Title: Metabolites matched by spectral library in Bacillus subtilis NCIB3610 colonies on LB agar

Wild-type Bacillus subtilis NCIB3610 was grown alone as colonies on LB agar and sampled between 24 and 96 hours. These colonies are the single-species reference for co-culture experiments with the plant-beneficial bacterium Pseudomonas chlororaphis PCL1606. Metabolites were extracted and named by matching their fragmentation spectra against public libraries, so only compounds that happen to be in those libraries can appear.

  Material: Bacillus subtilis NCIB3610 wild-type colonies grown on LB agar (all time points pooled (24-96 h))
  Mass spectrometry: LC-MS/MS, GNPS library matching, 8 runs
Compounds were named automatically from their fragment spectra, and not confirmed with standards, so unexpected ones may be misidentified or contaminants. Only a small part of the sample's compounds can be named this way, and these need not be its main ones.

name,runs seen in
C10:0 N-Acyl arginine,6/8
Cyclo(Trp-Pro),6/8
Arginine hexanoyl conjugate,4/8
C10:0 N-Acyl tyrosine,4/8
Kynurenine,4/8
Lumichrome,4/8
N-Formylkynurenine,4/8

Several matches are fatty-acyl amino acids, arginine and tyrosine carrying a C10 chain, alongside the tryptophan catabolites kynurenine and N-formylkynurenine and the cyclic dipeptide cyclo(Trp-Pro). Surfactin, the best-known lipopeptide of B. subtilis, was not detected among the library matches, which shows how little of the metabolome such matching captures. Lumichrome is a breakdown product of riboflavin and may partly come from the medium.